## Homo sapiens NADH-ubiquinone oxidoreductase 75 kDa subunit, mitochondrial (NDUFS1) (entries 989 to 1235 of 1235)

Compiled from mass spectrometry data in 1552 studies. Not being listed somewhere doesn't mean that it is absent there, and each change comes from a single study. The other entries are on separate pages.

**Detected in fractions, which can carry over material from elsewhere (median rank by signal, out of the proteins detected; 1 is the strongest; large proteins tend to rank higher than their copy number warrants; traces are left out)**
* fetal cortex cerebroids, cellular CHAPS-soluble fraction | #690 of 2700 (1 study)
* foreskin fibroblasts, cytoplasm | #1000 of 5900 (1 study)
* HD-MB03 cells, nucleus | #620 of 2200 (1 study)
* brain microvascular endothelial cells, extracellular vesicles | #740 of 2900 (1 study)
* PC-3 cells, extracellular vesicles | #820 of 3600 (1 study)
* T128 cells, cell surface | #760 of 2800 (1 study)
* LNCaP cells, extracellular vesicles | #910 of 3800 (1 study)
* Huh7 cells, nucleus | #990 of 4200 (1 study)
* BLaER1 cells, chromatin | #1100 of 4800 (1 study)
* virions (Human betaherpesvirus 5 with Homo sapiens) | #810 of 2800 (1 study)
* HEK293T cells, lysosomes | #820 of 2700 (1 study)
* HEK293T cells, microsomes | #1300 of 6400 (1 study)
* MM.1S cells, cell surface | #860 of 2900 (1 study)
* IMR-90 cells, soluble fraction | #1300 of 7100 (1 study)
* K562 cells, NP-40-soluble fraction | #1200 of 5400 (1 study)
* SH-SY5Y cells, plasma membrane | #1100 of 4600 (1 study)
* foreskin fibroblasts, nucleus | #1100 of 4500 (1 study)
* MDA-MB-231 cells, membranes | #1200 of 4300 (1 study)
* hippocampus, lysis buffer extract | #1200 of 4300 (1 study)
* HBEC34-KT cells, culture medium | #1300 of 5000 (1 study)
* NBL-S cells, plasma membrane | #1300 of 4800 (1 study)
* A549 cells, late endosomes (Homo sapiens with Influenza A virus) | #2000 of 7200 (1 study)

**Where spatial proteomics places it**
* mitochondrion | U2OS cells, NCI-H1568 cells, NCI-H1975 cells, NCI-H2009 cells, NCI-H727 cells, Flp-In 293 cells, MRC-5 cells, fibroblasts, HFFF2 cells, liver, HEK293 cells, SGBS adipocytes, THP-1 cells, iNeurons, iPSC-CMs, CFBE41o- cells, A549 cells

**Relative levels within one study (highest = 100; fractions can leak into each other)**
* SK-BR-3 cells 100, LCC2 cells 84, MCF7 cells 73, HCC1569 cells 62, down to HCC1937 cells 51
* hepatocytes 100, Kupffer cells 62, hepatic stellate cells 15, liver sinusoidal endothelial cells 13
* HL-60 cells 100, MOLM-13 cells 81, MV4-11 cells 73, OCI-AML5 cells 65, down to ML-2 cells 16
* SK-BR-3 cells membranes 100, Caco-2 cells membranes 42, PNT2 cells membranes 9
* NUGC cells 100, MKN cells 36, HFE cells 29
* fractions of trophectoderm stem cells: nanovesicles 100, whole 38, extracellular vesicles 6
* adipocytes 100, white adipose tissue 51, stromal vascular fraction 45
* HepG2 cells 100, SNU-387 cells 68, PLC/PRF/5 cells 47, HuH-1 cells 46, down to Hep3B cells 30
* BLM cells 100, NCI-H2030 cells 98, MCF7 cells 94, SK-MEL-2 cells 81, down to Jurkat cells 43
* AsPC-1 cells 100, PANC-1 cells 83, SW1990 cells 75, HPAC cells 72, down to Panc 10.05 cells 37
* LNCaP cells 100, A549 cells 78, HepG2 cells 69, MCF7 cells 54, down to U2OS cells 30
* A2780 cells 100, JHOC-5 cells 70, OVSAHO cells 64, IGROV1 cells 63, down to KURAMOCHI cells 42
* bone marrow reticulocytes 100
* MCF10A cells 100, BT-549 cells 37, MDA-MB-231 cells 20
* fractions of HEK293T cells: whole 100, SEC61b-positive ER membrane vesicles 72, microsomes 46
* fractions of MDA-MB-231 cells: motile vesicles 100, blebbisomes 55, large extracellular vesicles 34, small extracellular vesicles 2

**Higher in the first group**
* 6 Gy irradiation (48 h) vs untreated, in PBRM1 knockout cells [human 1BR3-hTERT immortalized fibroblasts]: 1.4x (n=2)
* osteogenic induction for 14 days vs growth medium (day 0), mock control cells [human ASC/TERT1 adipose-derived mesenchymal stem cells carrying an empty vector]: 2.1x (n=3)
* osteogenic induction for 14 days vs growth medium (day 0), control shRNA cells [human ASC/TERT1 adipose-derived mesenchymal stem cells carrying a control shRNA vector]: 1.6x (n=3)
* ARDS vs healthy control [sorted CD14++CD16- classical blood monocytes of adults]: 1.7x (n=4)
* adipogenic differentiation (14 days) vs undifferentiated [human bone marrow-derived mesenchymal stromal cells expanded in culture]: 2.4x (n=5)
* TWS119 (7 µmol/L) vs DMSO [chronically stimulated human primary CD8+ T cells expanded in culture]: 1.6x (n=3)
* cortical organoids (IDMA medium) vs undifferentiated iPSCs [10-week cortical organoids differentiated from human induced pluripotent stem cells vs human induced pluripotent stem cells (UCLiOO017-A-1 line)]: 2.1x (n=3)
* cortical organoids (BrainPhys medium) vs undifferentiated iPSCs [10-week cortical organoids differentiated from human induced pluripotent stem cells vs human induced pluripotent stem cells (UCLiOO017-A-1 line)]: 2.3x (n=3)
* rosiglitazone vs solvent control [adipocytes differentiated in culture from stromal vascular fraction cells of human subcutaneous adipose tissue]: 2.8x (n=7)
* Barrett's esophagus vs normal esophagus [esophageal biopsies from humans]: 1.8x (n=5)
* YRDC knockdown vs control knockdown, both in high threonine medium [human GSC456 glioblastoma stem cells]: 1.4x (n=4)
* filaggrin shRNA knockdown vs scrambled shRNA control [human HaCaT keratinocyte cells transduced with lentiviral shRNA]: 6x (n=4)
* BRG1 knockout after 8 months vs early time point [human HCT116 colorectal cancer cells]: 1.3x (n=2)
* alternative oxidase expression vs none, in COX4I1/COX4I2 knockout cells [human HEK293 cells]: 4.4x (n=3, technical repeats)
* alternative oxidase expression vs none, in COX6B1 knockout cells [human HEK293 cells]: 3.9x (n=3, technical repeats)
* AOX expression in COX6B1 knockout vs COX6B1 knockout [human HEK293 cells]: 3.6x (n=3)
* day 11 vs day 7 of culture [human hematopoietic stem cells cultured ex vivo]: 1.9x (n=4)
* day 12 of hepatogenic differentiation vs day 0 undifferentiated [human induced pluripotent stem cells undergoing hepatogenic differentiation]: 1.5x (n=4)
* day 12 of HC3X differentiation vs day 0 undifferentiated [human induced pluripotent stem cells undergoing hepatogenic differentiation]: 1.5x (n=4)
* day 20 of HC3X differentiation vs day 0 undifferentiated [human induced pluripotent stem cells undergoing hepatogenic differentiation]: 1.8x (n=4)
* venetoclax-azacitidine resistant subline vs parental [human HL-60 acute myeloid leukemia cells]: 1.6x (n=4)
* Torin2 (24 h) vs DMSO [human HMC3 microglial cells]: 1.6x (n=3)
* replicative senescent vs proliferative, both ATP-supplemented [NP-40-insoluble fraction of human IMR90 lung fibroblasts]: 1.5x (n=4)
* day 12 vs day 0 of neuronal differentiation [H9 human embryonic stem cells differentiating into induced neurons by NGN2 induction]: 1.4x (n=2)
* 9 days of differentiation vs undifferentiated iPSCs [human iPSC-derived NGN2-induced glial-free excitatory neurons (igNeurons) differentiated from iPSCs]: 2x (n=3)
* day 40 neurons vs undifferentiated iPSCs [human iPSC-derived NGN2-induced glial-free excitatory neurons (igNeurons) differentiated from iPSCs]: 4x (n=3)
* day 7 of neuronal induction vs undifferentiated iPSCs [human iPSC-derived cells carrying doxycycline-inducible NGN2, cultured feeder-free]: 1.6x (n=3)
* day 14 of neuronal induction vs undifferentiated iPSCs [human iPSC-derived cells carrying doxycycline-inducible NGN2, cultured feeder-free]: 1.8x (n=3)
* aneurysm tissue without thrombus vs control aorta [infrarenal abdominal aorta tissue from human adults]: 1.8x (n=5)
* day 60 vs day 5 of maturation, wild type [human iPSC-derived cardiomyocytes]: 3.4x (n=3)
* day 7 of neuronal differentiation vs undifferentiated iPSCs [human KOLF2.1J iPSCs differentiated into neurons in culture]: 1.8x (n=5)
* day 10 of neuronal differentiation vs undifferentiated iPSCs [human KOLF2.1J iPSCs differentiated into neurons in culture]: 1.5x (n=5)
* day 14 of neuronal differentiation vs undifferentiated iPSCs [human KOLF2.1J iPSCs differentiated into neurons in culture]: 1.6x (n=5)
* day 21 of neuronal differentiation vs undifferentiated iPSCs [human KOLF2.1J iPSCs differentiated into neurons in culture]: 1.7x (n=5)
* day 28 of neuronal differentiation vs undifferentiated iPSCs [human KOLF2.1J iPSCs differentiated into neurons in culture]: 1.6x (n=5)
* day 5 vs day 0 of doxycycline-induced NGN3 differentiation [human NGN3-inducible iPSC-derived neurons (NGN3m line) differentiated in culture]: 1.7x (n=3)
* day 5 vs day 3 of doxycycline-induced NGN3 differentiation [human NGN3-inducible iPSC-derived neurons (NGN3m line) differentiated in culture]: 1.7x (n=3)
* day 13 of differentiation vs day 0 iPSCs [human Ff-I01 iPSCs differentiated into hepatocyte-like cells in 2D culture]: 1.5x (n=3)
* day 17 of differentiation vs day 0 iPSCs [human Ff-I01 iPSCs differentiated into hepatocyte-like cells in 2D culture]: 2.9x (n=2)
* day 21 of differentiation vs day 0 iPSCs [human Ff-I01 iPSCs differentiated into hepatocyte-like cells in 2D culture]: 1.8x (n=3)
* PMA vs untreated, in SNORD127-inactivated cells [human K562 cells with SNORD127 gene inactivated]: 1.7x (n=3)
* PMA vs untreated, in SNORD98-inactivated cells [human K562 cells with SNORD98 gene inactivated]: 1.7x (n=4)
* PMA vs untreated, in SNORD91A-inactivated cells [human K562 cells with SNORD91A gene inactivated]: 1.6x (n=4)
* imatinib-resistant ImR vs parental K562, both drug-free [human K562 chronic myeloid leukemia cells and their imatinib-resistant derivative ImR]: 1.3x (n=4)
* hypoxia (1% O2, 48 h) vs normoxia at day 20 [iPSC-derived kidney organoids at day 20 of differentiation]: 1.6x (n=4)
* differentiation day 2 (48 h) vs proliferating myoblasts (day -1) [immortalized human KM155C25 skeletal muscle satellite cells]: 1.3x (n=3)
* differentiation day 3 (72 h) vs proliferating myoblasts (day -1) [immortalized human KM155C25 skeletal muscle satellite cells]: 1.4x (n=3)
* differentiation day 4 (96 h) vs proliferating myoblasts (day -1) [immortalized human KM155C25 skeletal muscle satellite cells]: 1.4x (n=3)
* LNCaP prostate cancer cells vs benign RWPE-1 cells, both in MEM [human LNCaP prostate cancer cells vs human RWPE-1 benign prostate epithelial cells]: 1.6x (n=3)
* day 15 of differentiation vs day 0, wild type [human LUHMES cells differentiated towards neurons in culture]: 1.5x (n=3)
* palbociclib (7 days) vs DMSO, in serum-containing medium [human MDA-MB-231 breast cancer cells]: 1.5x (n=2)
* palbociclib (7 days) vs DMSO, serum-free medium for the last 24 h [human MDA-MB-231 breast cancer cells]: 1.5x (n=3)
* RMC-7977 (168 h) vs DMSO [human PANC-1 pancreatic cancer cells]: 1.5x (n=3)
* day 59 duct-like organoids vs day 13 pancreatic progenitors [pancreatic cells differentiated in vitro from human embryonic stem cell line HUES8]: 1.8x (n=3)
* 500 nM brequinar (7 days) vs DMSO [human PaTu-8902 pancreatic cancer cells]: 1.5x (n=3)
* 5 uM brequinar (7 days) vs DMSO [human PaTu-8902 pancreatic cancer cells]: 1.4x (n=3)
* long-term zinc treatment vs untreated [human PC-3 prostate cancer cells]: 1.6x (n=3)
* long-term endurance training vs untrained, in women [vastus lateralis skeletal muscle of adult women]: 1.4x (n=8)
* hypoxia vs normoxia, both at pH 7.4 [human SW1222 colorectal cancer cells]: 1.5x (n=3)
* oxaliplatin vs untreated, both with scramble siRNA [human SW620 colorectal cancer cells]: 2x (n=3)
* oxaliplatin vs untreated, both with OGT knockdown [human SW620 colorectal cancer cells]: 1.7x (n=3)
* SW620 vs SW480 cells [human SW620 colorectal adenocarcinoma cells vs human SW480 colorectal adenocarcinoma cells]: 1.5x (n=3)
* Sertoli cell only syndrome vs obstructive azoospermia with normal spermatogenesis [formalin-fixed paraffin-embedded testis biopsies from men with azoospermia]: 1.9x (n=9)
* PMA-differentiated M0 macrophages vs undifferentiated THP-1 monocytes [PMA-differentiated human THP-1 macrophages vs human THP-1 cells]: 1.5x (n=3)

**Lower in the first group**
* PeS-9 (4 µM, 48 h) vs DMSO vehicle [human 22Rv1 prostate cancer cells]: 1.7x (n=3)
* riboflavin-deficient vs 1 µM riboflavin medium, 96 h [human A375 melanoma cells]: 3.4x (n=5)
* riboflavin-deficient vs 1 µM riboflavin medium, 144 h [human A375 melanoma cells]: 5.5x (n=5)
* 3D culture vs 2D adherent culture, control shGFP cells [human A673 Ewing sarcoma cells]: 1.5x (n=3)
* Crohn's disease affected area vs control [ascending colon biopsies from pediatric patients]: 3.4x (n=32)
* ulcerative colitis affected area vs control [ascending colon biopsies from pediatric patients]: 2.4x (n=30)
* EBV infection (2 days) vs uninfected [primary B cells isolated from human peripheral blood and cultured]: 1.3x (n=3)
* EBV infection (4 days) vs uninfected [primary B cells isolated from human peripheral blood and cultured]: 1.4x (n=3)
* EBV infection (7 days) vs uninfected [primary B cells isolated from human peripheral blood and cultured]: 1.3x (n=3)
* MitoQ vs untreated [human BE(2)-C MYCN-amplified neuroblastoma cells]: 2.4x (n=3)
* DPI vs untreated [human BE(2)-C MYCN-amplified neuroblastoma cells]: 2.4x (n=3)
* paraquat (100 µM, 24 h) vs untreated [primary human brain microvascular endothelial cells]: 2.1x (n=3)
* prototypic OROV BeAn infection vs mock [brain organoids derived from human induced pluripotent stem cells]: 1.7x (n=3)
* novel reassortant OROV infection vs mock [brain organoids derived from human induced pluripotent stem cells]: 1.6x (n=3)
* BT-549 triple-negative breast cancer cells vs non-tumorigenic MCF-10A cells [human BT-549 breast cancer cells vs human MCF-10A breast epithelial cells]: 2.7x (n=9)
* RS-35d (20 µM, 24 h) vs DMSO vehicle [human BxPC-3 pancreatic ductal adenocarcinoma cells]: 3.9x (n=3)
* TNFa-mix vs untreated [human Caco-2 cells]: 1.9x (n=6)
* IMT1 (48 h) vs untreated [cultured human cancer cells]: 1.7x (n=5)
* IMT1 (96 h) vs untreated [cultured human cancer cells]: 2.3x (n=5)
* day 43 vs day 0 of differentiation [human cerebral organoids derived from stem cells]: 1.4x (n=4)
* day 70 vs day 0 of differentiation [human cerebral organoids derived from stem cells]: 1.5x (n=4)
* day 120 vs day 0 of differentiation [human cerebral organoids derived from stem cells]: 1.5x (n=4)
* colon tumour vs non-tumour mucosa [extracellular vesicles isolated from the interstitium of human colon tissue]: 2.1x (n=10)
* primary colorectal cancer tumour vs normal colon tissue [formalin-fixed paraffin-embedded tissue from colorectal cancer patients]: 1.8x (n=16)
* colorectal cancer tumor vs adjacent normal tissue [colon tissue from colorectal cancer patients]: 2x (n=45)
* colorectal adenocarcinoma vs matched benign colonic mucosa [colorectal adenocarcinoma tissue of colorectal cancer patients vs colonic mucosa of colorectal cancer patients]: 1.9x (n=15)
* cysteine vs untreated [human cultured cells]: 1.7x (n=3)
* GC7 vs untreated [human DU145 prostate cancer cells]: 2.3x (n=3)
* 10 uM niclosamide vs DMSO [human foreskin fibroblasts (HFF)]: 2.2x (n=3, technical repeats)
* 30 µM cannabidiol for 24 h vs ethanol solvent control [cultured human granulosa cells from patients undergoing reproductive procedures]: 1.8x (n=5)
* USP18 knockout vs wild type, both treated with IFN [human HAP1 cells]: 2x (n=3)
* Barth syndrome vs non-failing donors [left ventricular heart tissue of humans]: 3.4x (n=13)
* MRPS27 knockout vs wild type [human HEK293 cells]: 24x (n=4)
* MRPS31 knockout vs wild type [human HEK293 cells]: 33x (n=4)
* GTPBP8 knockout vs wild type [mitochondria isolated from human HEK293 cells]: 11x (n=3)
* COX6B1 knockout vs wild type [human HEK293 cells]: 6x (n=3)
* ATP5F1B knockout vs wild type [human HEK293 cells]: 5x (n=3)
* SDHA knockout vs control [human HEK293 cells]: 2.7x (n=3)
* CRISTA (SMIM26) knockout vs scramble control [mitochondria isolated from human HEK293T cells]: 1.7x (n=4)
* DMAC1 knockout vs wild type [human HEK293T cells]: 4.2x (n=3)
* FOXRED1 knockout vs wild type [human HEK293T cells]: 2x (n=3)
* NDUFA8 knockout vs wild type [human HEK293T cells]: 3.2x (n=3)
* NDUFAF1 knockout vs wild type [human HEK293T cells]: 2.9x (n=3); this study has 5 more such comparisons
* AIFM1 knockout vs wild type [AIFM1 complex size-exclusion fractions (100-200 kDa) of lysates from human HEK293T cells]: quantified only in Wild type (n=4)
* MLN4924 vs DMSO in complete medium [human HEK293T cells]: 1.5x (n=4)
* MLN4924 vs DMSO in cysteine-free medium [human HEK293T cells]: 1.7x (n=4)
* HNF4A DNA-binding domain deletion vs wild type, at day 9 [hepatic progenitor cells (day 9 of differentiation) derived from human embryonic stem cells]: 1.8x (n=4)
* HNF4A DNA-binding domain deletion vs wild type, at day 16 [immature hepatocytes (day 16 of differentiation) derived from human embryonic stem cells]: 2.7x (n=4)
* elesclomol with CuCl2 vs vehicle (DMSO) [human HT-1080 fibrosarcoma cells]: 1.6x (n=3)
* iPSC 201B7 vs parental dermal fibroblasts [human induced pluripotent stem cells 201B7 vs human dermal fibroblasts HDF1388 in culture]: 1.7x (n=3)
* Crohn's disease vs healthy control [intestinal biopsies (ileum or colon) from newly diagnosed, treatment-naive patients and healthy controls]: 1.7x (n=67)
* C646 (20 µM) vs DMSO [human Jurkat T cells]: 2.9x (n=3)
* MYLIP knockdown vs non-targeting control [lysosomes isolated by Lyso-IP from human K562 CRISPRi cells (total lysosomal extract)]: 1.4x (n=3)
* ATP6V1E1 knockdown vs non-targeting control [lysosomes isolated by Lyso-IP from human K562 CRISPRi cells (total lysosomal extract)]: 1.7x (n=3)
* chromophobe renal cell carcinoma tumour vs adjacent healthy kidney tissue [adjacent non-tumour kidney tissue from patients with chromophobe renal cell carcinoma]: 3.6x (n=10)
* day 34 vs day 22 of differentiation [kidney organoids differentiated from human induced pluripotent stem cells]: 1.5x (n=3)
* hepatocellular carcinoma tumor vs adjacent non-tumor tissue [liver tissue from patients with hepatocellular carcinoma]: 2.7x (n=124)
* CL1-5 cell line vs CL1-0 cell line [membrane proteins from human lung adenocarcinoma cell lines]: 2x (n=3)
* Melbourne Medium vs conventional DMEM, both in 2D culture [human MDA-MB-231 breast cancer cells]: 3.7x (n=4)
* TR-57 (150 nM, 48 h) vs DMSO vehicle [human MDA-MB-231 triple-negative breast cancer cells]: 4.8x (n=11)
* MDA-MB-231 triple-negative breast cancer cells vs non-tumorigenic MCF-10A cells [human MDA-MB-231 breast cancer cells vs human MCF-10A breast epithelial cells]: 5.1x (n=9)
* CPYPP (10 µM, 24 h) vs untreated [human MDA-MB-435 cells]: 1.6x (n=2)
* formalin-fixed paraffin-embedded vs fresh frozen preservation [WHO grade I meningioma tumour tissue from patients]: 1.8x (n=8)
* BCL2 inhibitor (72 h) vs DMSO [human high-grade serous ovarian cancer cells]: 1.9x (n=3)
* pancreatoblastoma vs normal [formalin-fixed paraffin-embedded pancreas tissue from people]: 1.7x (n=9)
* pancreatic ductal adenocarcinoma vs normal [formalin-fixed paraffin-embedded pancreas tissue from people]: 1.8x (n=9)
* compound T (48 h) vs DMSO [human PC3 cells]: 1.6x (n=3)
* 12 h after enzymatic dissociation vs undissociated monolayer [human induced pluripotent stem cell-derived retinal pigment epithelium monolayers]: 1.3x (n=3)
* 48 h after enzymatic dissociation vs undissociated monolayer [human induced pluripotent stem cell-derived retinal pigment epithelium monolayers]: 1.4x (n=3)
* periprosthetic joint infection vs non-infectious arthroplasty failure [sonicate fluid from arthroplasty components removed at revision surgery from people]: 2.5x (n=24)
* DON vs untreated [human U1 promonocytic cells latently infected with HIV-1]: 1.3x (n=3)
* DON plus prostratin vs untreated [human U1 promonocytic cells latently infected with HIV-1]: 1.4x (n=3)
* temozolomide for 21 days vs untreated [human U251 glioblastoma cells under continuous temozolomide treatment]: 2x (n=5)
* 32 °C vs 37 °C in non-silencing control cells [human U-2 OS osteosarcoma cells]: 1.7x (n=4)
* 32 °C vs 37 °C in CPSF6 knockdown cells [human U-2 OS osteosarcoma cells]: 1.7x (n=4)
* BRD4770 (2 days) vs untreated, in TA-knockdown cells [human WaGa Merkel cell carcinoma cells]: 2.1x (n=3)

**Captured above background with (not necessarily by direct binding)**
* 3xFLAG-AMBRA1 pull-down vs 3xFLAG alone [anti-FLAG pull-downs from human BT-12 atypical teratoid rhabdoid tumor cells]: 2.3x (n=5)
* COX4-Flag pull-down vs COA7 knockout control [anti-FLAG pull-downs from human cultured cells]: 11x (n=3)
* TMEM126A-Flag pull-down vs wild-type control, digitonin [anti-FLAG pull-downs from human cultured cells]: 14x (n=3)
* PHB2-BirA*-Flag pull-down vs BirA*-Flag alone [streptavidin pull-downs from human cultured cells expressing BirA*-Flag fusions]: 6.5x (n=3)
* FLAG-RVxF-dead Lpg1625 pull-down vs wild-type control pull-down [anti-FLAG pull-downs from mitochondria isolated from human Flp-In T-REx 293 cells]: 2.7x (n=3, technical repeats)
* IQGAP3 promoter region 1 DNA pull-down vs control pull-down [biotinylated DNA pull-downs from nuclear extracts of human glioblastoma stem cells]: 7.4x (n=2)
* IQGAP3 promoter region 2 DNA pull-down vs control pull-down [biotinylated DNA pull-downs from nuclear extracts of human glioblastoma stem cells]: 7.6x (n=2)
* BioID2-CLUH vs GFP-BioID2 [streptavidin pull-downs of biotinylated proteins from human HCT116 cells]: quantified only in BioID2-CLUH (n=3)
* TOM20-miniTurbo BioID vs CPT1A-miniTurbo BioID control [streptavidin pull-downs of biotinylated proteins from human HCT116 cells expressing endogenous miniTurbo fusions]: 7.4x (n=2)
* GFP-METTL9 pull-down vs GFP alone [GFP-Trap pull-downs from human HEK-293 T-REx Flp-In cells]: 15x (n=3)
* Flag-OCIAD2 pull-down vs control [anti-FLAG pull-downs from human HEK293 cells]: 10x (n=3)
* FLAG-SFXN4 pull-down vs control pull-down [anti-FLAG pull-downs from human HEK293 cells]: 7.8x (n=3)
* COX4-FLAG pull-down vs untagged control [anti-FLAG pull-downs from human HEK293 cells]: 2.6x (n=3)
* GTPBP8-BirA* vs mitochondrial targeting sequence-BirA* control [streptavidin pull-downs of biotinylated proteins from mitochondria of human HEK293 Flp-In T-REx cells expressing BirA* fusions]: 3.4x (n=3)
* GTPBP8 S124A-BirA* vs mitochondrial targeting sequence-BirA* control [streptavidin pull-downs of biotinylated proteins from mitochondria of human HEK293 Flp-In T-REx cells expressing BirA* fusions]: 2.9x (n=3)
* MTS-APEX2 labelling pull-down vs negative control [streptavidin pull-downs of biotin-labelled proteins from human HEK293 cells expressing mitochondrial matrix-targeted APEX2]: 40x (n=3)
* CPOX-HA pull-down vs mock [anti-HA pull-downs from human HEK293 cells]: 2.4x (n=4)
* BmTyr with Cu labeling vs untransfected [human HEK293T cells, nucleus proximity-labeling samples]: 3.7x (n=3)
* anti-SSBP1 antibody vs control IgG [antibody-guided proximity-labeling pull-downs from human HEK293T cells]: 6.3x (n=3)
* anti-TOMM20 antibody vs control IgG [antibody-guided proximity-labeling pull-downs from human HEK293T cells]: 9.4x (n=3)
* NDUFAB1-FLAG pull-down vs wild-type control pull-down [anti-FLAG pull-downs from human HEK293T cells]: 4.8x (n=3)
* BirA*-LSD1 pull-down vs BirA*-NLS [streptavidin pull-downs from human HEK293T cells transiently expressing BirA* fusion proteins]: 3.2x (n=3)
* BirA*-PHF21A pull-down vs BirA*-NLS [streptavidin pull-downs from human HEK293T cells transiently expressing BirA* fusion proteins]: 3.6x (n=3)
* GFP-TRIB3 N-terminal deletion pull-down vs GFP alone [anti-GFP pull-downs from human HEK293T cells transiently expressing GFP-fusion proteins]: 6.3x (n=3)
* GFP-TRIB3 C-terminal deletion pull-down vs GFP alone [anti-GFP pull-downs from human HEK293T cells transiently expressing GFP-fusion proteins]: 9.3x (n=3)
* MCP-BEL1-VP16x2 pull-down vs unfused MCP pull-down [anti-FLAG pull-downs from human HEK293T cells expressing dCas9 and a CXCR4-targeting gRNA]: quantified only in BEL1-VP16x2 (n=4)
* MCP-VP16x2-BEL1 pull-down vs unfused MCP pull-down [anti-FLAG pull-downs from human HEK293T cells expressing dCas9 and a CXCR4-targeting gRNA]: quantified only in VP16x2-BEL1 (n=4)
* MCP-VIRF2-ICP4-11-MLLx3 pull-down vs unfused MCP pull-down [anti-FLAG pull-downs from human HEK293T cells expressing dCas9 and a CXCR4-targeting gRNA]: quantified only in VIRF2-ICP4-MLLx3 (n=4)
* AFG3L2-His pull-down vs cells without His-tagged bait [anti-His pull-downs from human HEK293T Flp-In T-REx cells after DSP cross-linking and digitonin lysis]: 4.6x (n=4)
* AFG3L2 E408Q-His pull-down vs cells without His-tagged bait [anti-His pull-downs from human HEK293T Flp-In T-REx cells after DSP cross-linking and digitonin lysis]: 3.2x (n=4)
* mEGFP-SEC22B pull-down vs mEGFP alone pull-down [GFP-Trap pull-downs from lentivirally transduced human HUVECs]: 15x (n=3)
* anti-TBC1D4 pull-down (insulin-stimulated) vs control IgG [anti-TBC1D4 immunoprecipitates from human skeletal muscle]: 2.2x (n=4)
* SLAP-Flag pull-down vs control pull-down [anti-Flag pull-downs from human SW620 colorectal cancer cells]: 2.2x (n=3)
* NS4B BioID vs negative control [BioID proximity-labelled proteins from human T-REx HEK293 cells]: 7.3x (n=4)
* anti-SUMO2/3 IP vs control IgG IP, in SENP3 knockout cells [immunoprecipitates from human U2OS cells]: 3.2x (n=3)
* G3BP1-APEX vs NES-APEX pull-down, both with DMSO and arsenate stress [streptavidin pull-downs of APEX-biotinylated proteins from tetracycline-induced human U2OS cells under sodium arsenate stress]: 2x (n=3)
* G3BP1-APEX vs NES-APEX pull-down, both with QUMA-1 and arsenate stress [streptavidin pull-downs of APEX-biotinylated proteins from tetracycline-induced human U2OS cells under sodium arsenate stress]: 2.4x (n=4)

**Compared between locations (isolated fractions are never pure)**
* embryonal carcinoma cells vs foreskin fibroblasts [Homo sapiens]: 1.8x lower (n=3)
* primary adipocytes vs stromal vascular fraction [Homo sapiens]: 2x higher (n=7)
* density fraction 4 (endo-lysosomal-enriched EVs) vs fraction 1 (plasma membrane-enriched EVs) [extracellular vesicles isolated by density gradient from postmortem brain tissue of individuals with Alzheimer's disease]: 1.7x higher (n=8)
* density fraction 7 (mitochondria-enriched EVs) vs fraction 4 (endo-lysosomal-enriched EVs) [extracellular vesicles isolated by density gradient from postmortem brain tissue of individuals with Alzheimer's disease]: 9.6x higher (n=8)
* density fraction 8 vs fraction 1 [extracellular vesicles isolated by density gradient from postmortem brain tissue of individuals with Alzheimer's disease]: 40x higher (n=5)
* membrane/organelle fraction vs cytosol, resting cells [Homo sapiens CD4+ T cells]: 4.9x higher (n=3)
* artery vs adjacent parenchyma, non-demented control [Homo sapiens]: 1.9x lower (n=4)
* embryonic stem cells vs foreskin fibroblasts [Homo sapiens]: 1.8x lower (n=3)
* epithelium overlying fibroblastic foci vs IPF alveoli [laser-capture microdissected formalin-fixed lung tissue from humans]: 1.5x higher (n=11)
* HBMEC/ciB vs hCMEC/D3 plasma membrane [Homo sapiens plasma membrane]: 1.7x lower (n=3)
* nuclear fraction vs cytoplasmic fraction [Homo sapiens HEK293F cells]: 4.6x higher (n=4)
* microsomes vs cell lysate [human HEK293T cells expressing cleavable epitope-tagged REEP5]: 1.9x lower (n=3)
* microsomes vs cell lysate [human HEK293T cells expressing cleavable epitope-tagged SEC61b]: 2.3x lower (n=3)
* hepatic stellate cells vs hepatocytes [Homo sapiens]: 5.3x lower (n=3)
* HepG2 cells vs PH5CH hepatocytes [Homo sapiens]: 2.5x higher (n=3)
* 30,000 g pellet vs 10,000 g pellet [extracellular vesicles from conditioned medium of human Jurkat cells]: 2.7x lower (n=3)
* liver sinusoidal endothelial cells vs hepatocytes [Homo sapiens]: 7x lower (n=3)
* low-density vs normal-density neutrophils, both from G-CSF-treated donors [Homo sapiens]: 2.1x higher (n=6)
* low-density vs normal-density neutrophils, both after surgery [Homo sapiens]: 12x higher (n=4)
* MCF-7 vs HEK293 cells [Homo sapiens]: 1.7x higher (n=3)
* MoVes vs small EVs [extracellular vesicles from human MDA-MB-231 breast cancer cells]: 59x higher (n=3)
* hSYN1::dTomato+ neurons vs SOX2::EGFP+ progenitors at day 60 [Homo sapiens]: 1.5x higher (n=3)
* hSYN1::dTomato+ neurons vs SOX2::EGFP+ progenitors at day 90 [Homo sapiens]: 1.5x higher (n=3)
* stroma vs tumor epithelium [Homo sapiens]: 1.8x lower (n=15)
* tumor cell compartment vs stroma compartment, primary tumor [Homo sapiens]: 2.8x higher (n=12)
* small extracellular vesicles vs cell lysate [human SW480 colorectal cancer cells]: quantified only in SW480 lysate (n=3)
* extruded nanovesicles vs whole cell lysate [Homo sapiens trophectoderm stem cells]: 2x higher (n=5)
* extracellular vesicles vs whole cell lysate [Homo sapiens trophectoderm stem cells]: 5.7x lower (n=6)
* visceral vs subcutaneous adipose tissue [Homo sapiens]: 1.9x higher (n=32)
* white matter vs cortex in control brain [laser-microdissected formalin-fixed post-mortem human brain tissue]: 2.2x lower (n=3)